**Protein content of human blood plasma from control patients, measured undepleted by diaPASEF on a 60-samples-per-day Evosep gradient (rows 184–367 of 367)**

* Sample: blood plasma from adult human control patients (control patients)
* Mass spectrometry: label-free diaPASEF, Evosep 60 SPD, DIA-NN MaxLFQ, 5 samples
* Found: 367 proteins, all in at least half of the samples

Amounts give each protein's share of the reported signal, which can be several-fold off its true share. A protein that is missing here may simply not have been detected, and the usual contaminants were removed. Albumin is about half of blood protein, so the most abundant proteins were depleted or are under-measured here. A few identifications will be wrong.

| rank | gene name | protein name | abundance (ppm) | found in |
| --- | --- | --- | --- | --- |
| 184 | IGHV1-18 | Immunoglobulin heavy variable 1-18 | 390 | 5/5 |
| 185 | GP1BA | Platelet glycoprotein Ib alpha chain | 390 | 5/5 |
| 186 | CPN1 | Carboxypeptidase N catalytic chain | 370 | 5/5 |
| 187 | C1RL | Complement C1r subcomponent-like protein | 370 | 5/5 |
| 188 | PROC | Vitamin K-dependent protein C | 370 | 5/5 |
| 189 | HGFAC | Hepatocyte growth factor activator serine protease | 360 | 5/5 |
| 190 | APOF | Apolipoprotein F | 360 | 5/5 |
| 191 | CD14 | Monocyte differentiation antigen CD14 | 350 | 5/5 |
| 192 | IGKV1D-13/IGKV1-13 | Immunoglobulin kappa variable 1D-13 | 350 | 5/5 |
| 193 | LYZ | Lysozyme C | 340 | 5/5 |
| 194 | IGHA2 | Immunoglobulin heavy constant alpha 2 | 340 | 3/5 |
| 195 | IGLV2-8 | Immunoglobulin lambda variable 2-8 | 340 | 5/5 |
| 196 | IGKV1-27 | Immunoglobulin kappa variable 1-27 | 330 | 5/5 |
| 197 | EFEMP1 | EGF-containing fibulin-like extracellular matrix protein 1 | 330 | 5/5 |
| 198 | MBL2 | Mannose-binding protein C | 310 | 5/5 |
| 199 | LBP | Lipopolysaccharide-binding protein | 300 | 5/5 |
| 200 | CFHR5 | Complement factor H-related protein 5 | 290 | 5/5 |
| 201 | APOC2 | Apolipoprotein C-II | 290 | 5/5 |
| 202 | CDH5 | Cadherin-5 | 280 | 5/5 |
| 203 | CA1 | Carbonic anhydrase 1 | 270 | 5/5 |
| 204 | THBS1 | Thrombospondin-1 | 260 | 5/5 |
| 205 | IGHE | Immunoglobulin heavy constant epsilon | 260 | 5/5 |
| 206 | IGFBP3 | Insulin-like growth factor-binding protein 3 | 260 | 5/5 |
| 207 | IGLV1-36 | Immunoglobulin lambda variable 1-36 | 250 | 5/5 |
| 208 | IGHV2-26 | Immunoglobulin heavy variable 2-26 | 250 | 5/5 |
| 209 | MST1 | Hepatocyte growth factor-like protein | 250 | 5/5 |
| 210 | CD44 | CD44 antigen | 240 | 5/5 |
| 211 | LDHB | L-lactate dehydrogenase B chain | 230 | 5/5 |
| 212 | TGFBI | Transforming growth factor-beta-induced protein ig-h3 | 230 | 5/5 |
| 213 | MASP1 | Mannan-binding lectin serine protease 1 | 230 | 5/5 |
| 214 | DEFA1/DEFA3 | Neutrophil defensin 1 | 230 | 4/5 |
| 215 | OMD | Osteomodulin | 230 | 5/5 |
| 216 | CFHR4 | Complement factor H-related protein 4 | 230 | 5/5 |
| 217 | SERPINA10 | Protein Z-dependent protease inhibitor | 220 | 5/5 |
| 218 | IGLV1-51 | Immunoglobulin lambda variable 1-51 | 220 | 5/5 |
| 219 | LYVE1 | Lymphatic vessel endothelial hyaluronic acid receptor 1 | 210 | 5/5 |
| 220 | LTF | Lactotransferrin | 210 | 4/5 |
| 221 | SPP2 | Secreted phosphoprotein 24 | 200 | 5/5 |
| 222 | CFHR1 | Complement factor H-related protein 1 | 200 | 3/5 |
| 223 | IGKV1-16 | Immunoglobulin kappa variable 1-16 | 180 | 5/5 |
| 224 | CNDP1 | Beta-Ala-His dipeptidase | 180 | 5/5 |
| 225 | IGLV3-27 | Immunoglobulin lambda variable 3-27 | 170 | 5/5 |
| 226 | IGHV2-70D | Immunoglobulin heavy variable 2-70D | 170 | 5/5 |
| 227 | IGHV1-24 | Immunoglobulin heavy variable 1-24 | 160 | 5/5 |
| 228 | PROCR | Endothelial protein C receptor | 160 | 5/5 |
| 229 | PI16 | Peptidase inhibitor 16 | 160 | 5/5 |
| 230 | HSPA5 | Endoplasmic reticulum chaperone BiP | 150 | 5/5 |
| 231 | COLEC11 | Collectin-11 | 150 | 5/5 |
| 232 | LCP1 | Plastin-2 | 150 | 5/5 |
| 233 | CAT | Catalase | 150 | 5/5 |
| 234 | PZP | Pregnancy zone protein | 150 | 3/5 |
| 235 | PCYOX1 | Prenylcysteine oxidase 1 | 140 | 5/5 |
| 236 | ITGA2B | Integrin alpha-IIb | 140 | 5/5 |
| 237 | QSOX1 | Sulfhydryl oxidase 1 | 140 | 5/5 |
| 238 | IGLV5-45 | Immunoglobulin lambda variable 5-45 | 130 | 5/5 |
| 239 | TTN | Titin | 130 | 3/5 |
| 240 | PRDX2 | Peroxiredoxin-2 | 130 | 5/5 |
| 241 | APOC4 | Apolipoprotein C-IV | 120 | 5/5 |
| 242 | CFD | Complement factor D | 120 | 5/5 |
| 243 | CETP | Cholesteryl ester transfer protein | 120 | 5/5 |
| 244 | S100A8 | Protein S100-A8 | 120 | 5/5 |
| 245 | FCGBP | IgGFc-binding protein | 120 | 5/5 |
| 246 | FCN2 | Ficolin-2 | 110 | 5/5 |
| 247 | F11 | Coagulation factor XI | 110 | 5/5 |
| 248 | TFRC | Transferrin receptor protein 1 | 110 | 5/5 |
| 249 | SELL | L-selectin | 110 | 5/5 |
| 250 | TAGLN2 | Transgelin-2 | 110 | 5/5 |
| 251 | PRG4 | Proteoglycan 4 | 110 | 5/5 |
| 252 | H4C1 | Histone H4 | 100 | 5/5 |
| 253 | PTGDS | Prostaglandin-H2 D-isomerase | 100 | 5/5 |
| 254 | PFN1 | Profilin-1 | 100 | 5/5 |
| 255 | AOC3 | Amine oxidase [copper-containing] 3 | 100 | 5/5 |
| 256 | CAMP | Cathelicidin antimicrobial peptide | 100 | 5/5 |
| 257 | TNXB | Tenascin-X | 100 | 5/5 |
| 258 | ALDOA | Fructose-bisphosphate aldolase A | 98 | 5/5 |
| 259 | PPIA | Peptidyl-prolyl cis-trans isomerase A | 96 | 5/5 |
| 260 | FLNA | Filamin-A | 92 | 5/5 |
| 261 | UBB/UBC/RPS27A/… | Polyubiquitin-B | 92 | 5/5 |
| 262 | FBLN5 | Fibulin-5 | 89 | 5/5 |
| 263 | TLN1 | Talin-1 | 86 | 5/5 |
| 264 | POSTN | Periostin | 84 | 5/5 |
| 265 | IGHV2-5 | Immunoglobulin heavy variable 2-5 | 83 | 4/5 |
| 266 | GAPDH | Glyceraldehyde-3-phosphate dehydrogenase | 82 | 5/5 |
| 267 | RARRES2 | Retinoic acid receptor responder protein 2 | 82 | 5/5 |
| 268 | VASN | Vasorin | 81 | 5/5 |
| 269 | IGLV6-57 | Immunoglobulin lambda variable 6-57 | 80 | 5/5 |
| 270 | IGHV3-74 | Immunoglobulin heavy variable 3-74 | 80 | 5/5 |
| 271 | ANPEP | Aminopeptidase N | 79 | 5/5 |
| 272 | IGHV3-73 | Immunoglobulin heavy variable 3-73 | 77 | 5/5 |
| 273 | GGH | Gamma-glutamyl hydrolase | 76 | 5/5 |
| 274 | BLMH | Bleomycin hydrolase | 75 | 5/5 |
| 275 | PRDX6 | Peroxiredoxin-6 | 75 | 5/5 |
| 276 | IGLV3-1 | Immunoglobulin lambda variable 3-1 | 72 | 5/5 |
| 277 | CA2 | Carbonic anhydrase 2 | 71 | 5/5 |
| 278 | CFL1 | Cofilin-1 | 70 | 5/5 |
| 279 | IGHV1-3 | Immunoglobulin heavy variable 1-3 | 69 | 3/5 |
| 280 | IGHV4-28 | Immunoglobulin heavy variable 4-28 | 69 | 3/5 |
| 281 | MAN1A1 | Mannosyl-oligosaccharide 1,2-alpha-mannosidase IA | 69 | 5/5 |
| 282 | ADAMTS13 | A disintegrin and metalloproteinase with thrombospondin motifs 13 | 68 | 5/5 |
| 283 | FERMT3 | Fermitin family homolog 3 | 67 | 5/5 |
| 284 | PCOLCE | Procollagen C-endopeptidase enhancer 1 | 67 | 5/5 |
| 285 | TPM4 | Tropomyosin alpha-4 chain | 66 | 5/5 |
| 286 | S100A9 | Protein S100-A9 | 64 | 5/5 |
| 287 | ICAM2 | Intercellular adhesion molecule 2 | 63 | 5/5 |
| 288 | CD109 | CD109 antigen | 63 | 5/5 |
| 289 | ACTN1 | Alpha-actinin-1 | 63 | 5/5 |
| 290 | TUBB1 | Tubulin beta-1 chain | 62 | 5/5 |
| 291 | B2M | Beta-2-microglobulin | 62 | 5/5 |
| 292 | CHL1 | Neural cell adhesion molecule L1-like protein | 60 | 5/5 |
| 293 | SAA1 | Serum amyloid A-1 protein | 60 | 5/5 |
| 294 | MCAM | Cell surface glycoprotein MUC18 | 59 | 5/5 |
| 295 | TUBA4A | Tubulin alpha-4A chain | 59 | 5/5 |
| 296 | IGLV9-49 | Immunoglobulin lambda variable 9-49 | 59 | 5/5 |
| 297 | VCL | Vinculin | 58 | 5/5 |
| 298 | CRTAC1 | Cartilage acidic protein 1 | 58 | 5/5 |
| 299 | IGFBP1 | Insulin-like growth factor-binding protein 1 | 58 | 5/5 |
| 300 | BST1 | ADP-ribosyl cyclase/cyclic ADP-ribose hydrolase 2 | 57 | 5/5 |
| 301 | PKM | Pyruvate kinase PKM | 54 | 5/5 |
| 302 | DBH | Dopamine beta-hydroxylase | 54 | 5/5 |
| 303 | PIGR | Polymeric immunoglobulin receptor | 53 | 5/5 |
| 304 | PRG2 | Bone marrow proteoglycan | 53 | 5/5 |
| 305 | GSTO1 | Glutathione S-transferase omega-1 | 52 | 5/5 |
| 306 | MYH9 | Myosin-9 | 52 | 5/5 |
| 307 | SLC4A1 | Band 3 anion transport protein | 50 | 5/5 |
| 308 | COMP | Cartilage oligomeric matrix protein | 50 | 5/5 |
| 309 | H2AC4/H2AC11/H2AC7/… | Histone H2A type 1-B/E | 50 | 5/5 |
| 310 | MYL6 | Myosin light polypeptide 6 | 48 | 5/5 |
| 311 | SPARC | SPARC | 48 | 5/5 |
| 312 | ICAM1 | Intercellular adhesion molecule 1 | 48 | 5/5 |
| 313 | F7 | Coagulation factor VII | 47 | 5/5 |
| 314 | MMRN2 | Multimerin-2 | 47 | 4/5 |
| 315 | DSP | Desmoplakin | 46 | 5/5 |
| 316 | PTPRG | Receptor-type tyrosine-protein phosphatase gamma | 45 | 5/5 |
| 317 | HLA-A | HLA class I histocompatibility antigen, A alpha chain | 44 | 5/5 |
| 318 | LDHA | L-lactate dehydrogenase A chain | 43 | 5/5 |
| 319 | JUP | Junction plakoglobin | 43 | 4/5 |
| 320 | FCGR3B | Low affinity immunoglobulin gamma Fc region receptor III-B | 42 | 3/5 |
| 321 | YWHAZ | 14-3-3 protein zeta/delta | 42 | 5/5 |
| 322 | CDH13 | Cadherin-13 | 42 | 5/5 |
| 323 | BLVRB | Flavin reductase (NADPH) | 42 | 5/5 |
| 324 | CAP1 | Adenylyl cyclase-associated protein 1 | 41 | 5/5 |
| 325 | IGF1 | Insulin-like growth factor 1 | 40 | 4/5 |
| 326 | RAP1B | Ras-related protein Rap-1b | 38 | 5/5 |
| 327 | APMAP | Adipocyte plasma membrane-associated protein | 38 | 5/5 |
| 328 | IL1RAP | Interleukin-1 receptor accessory protein | 37 | 3/5 |
| 329 | TXN | Thioredoxin | 37 | 4/5 |
| 330 | EZR/MSN/RDX | Ezrin | 35 | 4/5 |
| 331 | DPP4 | Dipeptidyl peptidase 4 | 35 | 5/5 |
| 332 | ENO1 | Alpha-enolase | 34 | 5/5 |
| 333 | HSPA8 | Heat shock cognate 71 kDa protein | 34 | 4/5 |
| 334 | CTSD | Cathepsin D | 33 | 5/5 |
| 335 | PROZ | Vitamin K-dependent protein Z | 33 | 5/5 |
| 336 | IGKV2D-30 | Immunoglobulin kappa variable 2D-30 | 32 | 4/5 |
| 337 | HSPB1 | Heat shock protein beta-1 | 32 | 4/5 |
| 338 | LGALS7 | Galectin-7 | 31 | 3/5 |
| 339 | NCAM1 | Neural cell adhesion molecule 1 | 29 | 5/5 |
| 340 | VCAM1 | Vascular cell adhesion protein 1 | 29 | 5/5 |
| 341 | RAB10 | Ras-related protein Rab-10 | 28 | 3/5 |
| 342 | SOD3 | Extracellular superoxide dismutase [Cu-Zn] | 28 | 5/5 |
| 343 | PNP | Purine nucleoside phosphorylase | 28 | 5/5 |
| 344 | PLEK | Pleckstrin | 27 | 5/5 |
| 345 | IGHV3-21 | Immunoglobulin heavy variable 3-21 | 27 | 5/5 |
| 346 | PLXDC2 | Plexin domain-containing protein 2 | 27 | 5/5 |
| 347 | PARVB | Beta-parvin | 25 | 4/5 |
| 348 | HSP90AA1 | Heat shock protein HSP 90-alpha | 25 | 5/5 |
| 349 | TUBB | Tubulin beta chain | 24 | 4/5 |
| 350 | MMRN1 | Multimerin-1 | 24 | 4/5 |
| 351 | P4HB | Protein disulfide-isomerase | 22 | 5/5 |
| 352 | PGK1 | Phosphoglycerate kinase 1 | 22 | 5/5 |
| 353 | FGL1 | Fibrinogen-like protein 1 | 21 | 4/5 |
| 354 | SELENBP1 | Methanethiol oxidase | 21 | 3/5 |
| 355 | TPI1 | Triosephosphate isomerase | 21 | 4/5 |
| 356 | PDIA3 | Protein disulfide-isomerase A3 | 15 | 5/5 |
| 357 | LCN2 | Neutrophil gelatinase-associated lipocalin | 14 | 3/5 |
| 358 | TKT | Transketolase | 14 | 3/5 |
| 359 | BPGM | Bisphosphoglycerate mutase | 12 | 3/5 |
| 360 | ANXA2 | Annexin A2 | 11 | 4/5 |
| 361 | ARG1 | Arginase-1 | 11 | 3/5 |
| 362 | ST13/ST13P4 | Hsc70-interacting protein | 10 | 3/5 |
| 363 | IGKV2-29 | Immunoglobulin kappa variable 2-29 | 8.8 | 3/5 |
| 364 | MMP9 | Matrix metalloproteinase-9 | 8.4 | 3/5 |
| 365 | GDI2 | Rab GDP dissociation inhibitor beta | 8.1 | 3/5 |
| 366 | SERPINB1 | Leukocyte elastase inhibitor | 7 | 3/5 |
| 367 | HSPA1A/HSPA1B | Heat shock 70 kDa protein 1A | 6.1 | 3/5 |